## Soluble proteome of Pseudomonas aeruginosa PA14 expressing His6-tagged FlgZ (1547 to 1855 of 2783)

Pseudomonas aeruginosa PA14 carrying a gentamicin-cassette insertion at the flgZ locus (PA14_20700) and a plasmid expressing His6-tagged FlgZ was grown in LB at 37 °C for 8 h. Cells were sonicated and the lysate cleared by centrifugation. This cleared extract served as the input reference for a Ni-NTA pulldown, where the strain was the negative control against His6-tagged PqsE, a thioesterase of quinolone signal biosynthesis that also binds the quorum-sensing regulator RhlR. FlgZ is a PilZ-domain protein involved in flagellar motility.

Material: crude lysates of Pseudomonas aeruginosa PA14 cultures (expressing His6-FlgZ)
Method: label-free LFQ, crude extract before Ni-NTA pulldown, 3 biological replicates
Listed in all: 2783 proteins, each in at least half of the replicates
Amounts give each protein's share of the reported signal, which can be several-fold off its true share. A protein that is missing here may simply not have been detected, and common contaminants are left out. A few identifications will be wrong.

Gene or accession	Protein name	Abundance (ppm)
PA14_21550	Putative sigma-70 factor, ECF subfamily	36
cca	Multifunctional CCA protein	36
PA14_44320	Putative hydrolase	36
PA14_29410	Putative serine/threonine dehydratase	36
phzB2	Phenazine biosynthesis protein PhzB 2	36
PA14_68530	Putative 3-hydroxyacyl-CoA dehydrogenase, NAD binding domain	36
PA14_58000		36
PA14_15350	Putative integrase	36
PA14_60950		36
PA14_71970		36
PA14_02140	ATP-binding protein	36
PA14_07870	Putative binding protein component of ABC transporter	36
PA14_41575		35
lldD	L-lactate dehydrogenase	35
PA14_10190	Putative transcriptional regulator	35
PA14_27000	Putative methyl-accepting chemotaxis protein	35
PA14_68390	Putative hydrolase	35
PA14_25790	Putative selenocysteine lyase	35
PA14_15670		35
PA14_23970		35
PA14_67750		35
nqrF	Na(+)-translocating NADH-quinone reductase subunit F	35
PA14_25970		34
PA14_14500		34
PA14_63470	Putative methyltransferase	34
glsA	Glutaminase	34
PA14_62190	Tetratricopeptide repeat protein	34
PA14_30460	Putative flavin-dependent oxidoreductase	34
PA14_21940	Alkaline phosphatase family protein	34
PA14_11940	Lon N-terminal domain-containing protein	34
PA14_47310		34
PA14_19910		34
PA14_65110		34
rplP	Large ribosomal subunit protein uL16	34
dapE	Succinyl-diaminopimelate desuccinylase	34
PA14_65370		34
PA14_16470		34
pqqC	Pyrroloquinoline-quinone synthase	34
PA14_26670	Biotin carboxylase	33
PA14_16430		33
PA14_02870	Putative transcriptional regulator	33
PA14_70490	Putative lipoprotein	33
nuoH	NADH-quinone oxidoreductase subunit H	33
PA14_06720		33
PA14_00180		33
PA14_48840	Putative dimethylarginine dimethylaminohydrolase	33
tsaC	Threonylcarbamoyl-AMP synthase	33
PA14_20850		33
PA14_62420	Putative zinc metallopeptidase	33
PA14_35370		33
PA14_63030		33
PA14_29390	Uncharacterized protein	33
PA14_20570		32
PA14_34880	Putative transcriptional regulator, GntR family	32
PA14_25490	Putative tolQ-type transport protein	32
PA14_42790		32
PA14_55960		32
PA14_22660	ABC-type transporter, periplasmic component	32
PA14_15460		32
PA14_04430	NRDE family protein	32
PA14_18010		32
PA14_53920	Probable transcriptional regulator	32
pdxY	Pyridoxal kinase PdxY	31
PA14_23410		31
PA14_64960		31
PA14_32520	Luciferase-like monooxygenase	31
PA14_12760	DEAD-box ATP-dependent RNA helicase RhpA	31
PA14_66660		31
PA14_61120	Putative xanthine dehydrogenase accessory factor X	31
gpFI	Putative prophage major tail sheath protein	31
PA14_27150	Putative ABC transporter, ATP-binding protein	31
PA14_53120	TenA family transcriptional regulator	31
PA14_02270	Putative chemotaxis transducer	31
PA14_40280	Peptidase	31
pdxB	Erythronate-4-phosphate dehydrogenase	31
PA14_63100	D-lactate dehydrogenase (cytochrome)	31
PA14_26940	CHAD domain-containing protein	31
PA14_66240		31
miaA	tRNA dimethylallyltransferase	31
PA14_46240	Putative mechanosensitive ion channel family protein	30
PA14_29880		30
PA14_40840		30
PA14_38380		30
PA14_65570	Histidine kinase	30
PA14_47520	Putative transcriptional regulator	30
PA14_37340	Glyoxylate carboligase	30
PA14_48730	Putative pirin protein	30
PA14_27590	Uncharacterized protein	30
PA14_16360	Putative oxidase	30
PA14_41730	ATP-grasp domain-containing protein	30
PA14_04730	Glutathione hydrolase proenzyme	30
PA14_05950		30
PA14_12540	Pseudouridine synthase	30
PA14_35360		29
PA14_14650		29
PA14_12080		29
PA14_01960	Putative RND efflux membrane fusion protein	29
PA14_36320		29
PA14_50010		29
PA14_61720	Tetratricopeptide repeat protein	29
PA14_48810	protein acetyllysine N-acetyltransferase	29
PA14_36420	histidine kinase	29
PA14_56720	Probable dehydrogenase	29
PA14_50450		29
PA14_42160	Circularly permuted ATP-grasp type 2 domain-containing protein	29
PA14_51010	RES domain-containing protein	29
PA14_22940		29
ndk	Nucleoside diphosphate kinase	28
PA14_72030	Class I SAM-dependent methyltransferase	28
thiC	Phosphomethylpyrimidine synthase	28
PA14_23980		28
PA14_46290	Putative transcriptional regulator, TetR family	28
PA14_45880	Putative two-component response regulator	28
PA14_14510		28
dppF	Di/tripeptide transport ATP-binding protein DppF	28
PA14_50550		28
PA14_69390		28
PA14_25620	Large ribosomal RNA subunit accumulation protein YceD	28
PA14_00890	Putative serine/threonine phosphoprotein phosphatase	28
PA14_29620		28
thiI	tRNA sulfurtransferase	28
PA14_07170		27
PA14_18020	Putative phenazine biosynthesis protein, PhzF family	27
PA14_64910	HTH-type transcriptional regulator TrpI	27
PA14_49820		27
PA14_07790	Putative nucleotidyltransferase	27
PA14_17690	Putative glutamate synthase, large subunit	27
PA14_37080	Putative transcriptional regulator	27
PA14_27900	Putative transcriptional regulator	27
PA14_52530	Probable transcriptional regulator	27
PA14_03855	Probable periplasmic polyamine binding protein	27
PA14_44830	Putative polysaccharide deacetylase	27
PA14_23990		27
hflD	High frequency lysogenization protein HflD homolog	27
PA14_63530		27
PA14_53400	Probable oxidoreductase	27
PA14_15360	Uncharacterized protein	27
PA14_63570		27
PA14_37290	Putative allophanate hydrolase subunit 1	26
PA14_26280	Putative chemotaxis transducer	26
truD	tRNA pseudouridine synthase D	26
PA14_67410	HutD family protein	26
PA14_28840	Putative helicase	26
PA14_46990	Putative two-component response regulator	26
PA14_04920		26
PA14_63880	Putative transcriptional regulator	26
PA14_28060		26
PA14_50590	Probable heat shock protein (Hsp90 family)	26
PA14_61960	Uncharacterized protein	26
PA14_50860	Collagen-like protein	26
PA14_41260	Putative two-component response regulator	26
PA14_23470		26
PA14_45970	Putative cation-transporting P-type ATPase	26
PA14_59220	Pyocin S5	26
PA14_10800		26
PA14_58870		26
PA14_62110		26
PA14_23700	Transcriptional regulator, LysR family	26
PA14_49350	tRNA threonylcarbamoyladenosine dehydratase	26
rlmM	Ribosomal RNA large subunit methyltransferase M	26
PA14_15820		25
PA14_14370	Putative ABC-transporter ATP-binding component	25
PA14_38140	Putative glutamine synthetase	25
PA14_55770		25
PA14_62490		25
PA14_14140	Glutathione S-transferase family protein	25
PA14_36550	Biotin carboxylase	25
hutH	Histidine ammonia-lyase	25
PA14_07600		25
PA14_36500	Putative cellulase	25
PA14_64920	Putative methyl-accepting chemotaxis protein	24
PA14_21180	Putative 3-hydroxyisobutyrate dehydrogenase	24
fabZ	3-hydroxyacyl-[acyl-carrier-protein] dehydratase FabZ	24
PA14_03790	Putative sensory box/GGDEF domain protein	24
PA14_00560		24
PA14_67860	Putative ABC-type amino acid transporter	24
PA14_68060	Putative amino acid ABC transporter, ATP-binding protein	24
trpD	Anthranilate phosphoribosyltransferase	24
PA14_52260		24
lpxH	UDP-2,3-diacylglucosamine hydrolase	24
lpxB	Lipid-A-disaccharide synthase	24
PA14_57880	Intermembrane phospholipid transport system ATP-binding protein MlaF	24
PA14_28820	Tellurite resistance protein TerB	24
PA14_19020	Uncharacterized protein	24
rsgA	Small ribosomal subunit biogenesis GTPase RsgA	24
PA14_32790	Filamentous haemagglutinin FhaB/tRNA nuclease CdiA-like TPS domain-containing protein	24
PA14_51510	Acyl-CoA thioesterase	24
PA14_58530	Putative allophanate hydrolase subunit 1	24
PA14_15210	Putative transcriptional regulator, LysR family	24
PA14_24840	Putative transcriptional regulator	24
PA14_02830		24
PA14_30350		24
PA14_17250		23
PA14_01660		23
PA14_08440	Putative short chain alcohol dehydrogenase	23
PA14_09760	Putative transcriptional regulator, GntR family	23
PA14_64820		23
PA14_24260	DUF2797 domain-containing protein	23
PA14_43300	Putative esterase	23
PA14_56420	Putative membrane protein	23
PA14_12850	Probable acetyltransferase	23
PA14_67670		23
PA14_41810	Putative transcriptional regulator	23
PA14_03940		23
PA14_45250	Putative transcriptional regulator	23
PA14_28770	Shedu protein SduA C-terminal domain-containing protein	23
PA14_40450		23
PA14_65640	Phytase-like domain-containing protein	23
PA14_24230	Calcineurin-like phosphoesterase domain-containing protein	23
PA14_45400	Flagellar hook-length control protein-like C-terminal domain-containing protein	23
PA14_58670		22
PA14_12160	Putative murein transglycosylase	22
PA14_06420		22
PA14_07150		22
PA14_72550		22
PA14_19470		22
PA14_60830		22
PA14_25990	Putative mMagnesium chelatase, subunit ChlI	22
PA14_15830	Putative transcriptional regulator, GntR family	22
PA14_05810		22
PA14_42230		22
PA14_72720		22
PA14_02020	Putative outer membrane porin	22
PA14_26570	Putative transcriptional regulator	22
PA14_22530	Putative glutathione S-transferase	22
dppC	Di/tripeptide transport system permease protein DppC	22
PA14_47440	Putative 2-hydroxyacid dehydrogenase	22
PA14_37140	Putative transcriptional regulator, LysR family	22
PA14_53900	Probable helicase	22
PA14_39560	Putative chemotaxis transducer	22
PA14_12730	Possible isochorismatase family protein	22
PA14_28630	Putative hydrolase	21
PA14_16280	Putative transciptional regulator	21
rpsK	Small ribosomal subunit protein uS11	21
PA14_42600		21
PA14_71940		21
PA14_22120	Tape measure protein N-terminal domain-containing protein	21
PA14_50030	Dual-specificity RNA pseudouridine synthase RluF	21
PA14_58690	DUF1631 domain-containing protein	21
PA14_56680	Ferrous iron transport protein B	21
PA14_43540	Putative hydrolase	21
mobA	Molybdenum cofactor guanylyltransferase	21
PA14_22840		21
PA14_24330	Putative export protein	21
PA14_24610	Putative hydrolase	21
nudC	NAD-capped RNA hydrolase NudC	21
PA14_34660		21
PA14_01940	Putative RND efflux membrane fusion protein	21
bioF	8-amino-7-oxononanoate synthase	21
PA14_27020		21
PA14_61280	Putative epimerase	21
PA14_67820	Putative divergent polysaccharide deacetylas	21
PA14_63170		21
PA14_21690		20
PA14_60070	ATP-dependent endonuclease	20
PA14_19800	Putative transcriptional regulator, AraC family	20
PA14_28920	Putative chaperone	20
PA14_29000	Putative protease	20
PA14_52980		20
PA14_27070	Putative membrane protein	20
PA14_35780	Ferritin-like domain-containing protein	20
PA14_09730		20
PA14_54150		20
PA14_66990	Ribosomal RNA small subunit methyltransferase E	20
PA14_03840		20
PA14_66190	Serine/threonine protein kinase	20
PA14_07050	Putative depolymerase	20
ydiU	Protein nucleotidyltransferase YdiU	20
PA14_03130	Pyrrole-2-carboxylic acid decarboxylase	20
PA14_14000	Transcriptional regulator	20
PA14_24940	Putative oxidase	20
PA14_21970	Probable transcriptional regulator	20
PA14_12630	Putative ATP-dependent helicase	20
PA14_48420	Putative transcriptional regulator	20
PA14_43600	Putative thioesterase	20
PA14_48770	Putative transcriptional regulator	19
PA14_66210		19
PA14_46060		19
PA14_23770		19
PA14_00910	Type VI secretion system membrane subunit TssM	19
PA14_50320	phosphoserine phosphatase	19
PA14_67840	Putative ABC-type amino acid transporter	19
PA14_04640	Putative SAM-dependent methyltransferase	19
PA14_58730		19
PA14_45790		19
PA14_13510	Putative transcriptional regulator, LysR family	19
PA14_15810		19
tyrS	Tyrosine--tRNA ligase	19
ureB	Urease subunit beta	19
PA14_22860	Putative transcriptional regulator	19
PA14_37310	Putative allophanate hydrolase subunit 2	19
PA14_28800	Fido domain-containing protein	19
rpsM	Small ribosomal subunit protein uS13	19
PA14_07960		19
rlmD	23S rRNA (uracil(1939)-C(5))-methyltransferase RlmD	19
PA14_52370	Bacterial virulence domain-containing protein	19
PA14_26730	Peroxisomal trans-2-enoyl-CoA reductase	18
PA14_09810	B3/B4 tRNA-binding domain-containing protein	18
PA14_60860		18
PA14_24900		18
rlmG	Ribosomal RNA large subunit methyltransferase G	18
rplR	Large ribosomal subunit protein uL18	18
PA14_49640	Probable transcriptional regulator	18
PA14_03050		18
PA14_46820	DUF899 domain-containing protein	18
PA14_30990	Transmembrane anchor protein	18
PA14_09290		18
PA14_18600	Putative ABC transporter, ATP-binding protein	18
PA14_62200		18